Title: OsJ_00159 (Fructose-bisphosphate aldolase) in Oryza sativa

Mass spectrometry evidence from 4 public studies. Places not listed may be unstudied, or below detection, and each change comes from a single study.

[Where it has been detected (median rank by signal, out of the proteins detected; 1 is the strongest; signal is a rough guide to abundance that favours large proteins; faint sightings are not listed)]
  leaf  #520 of 7800 (3 studies, 500 to 1400)
  cultured cells  #270 of 1900 (1 study)
  seed  #1100 of 6000 (1 study)

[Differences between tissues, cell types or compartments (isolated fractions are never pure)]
  seed vs leaf — Oryza sativa — 1.9-fold lower (n=3)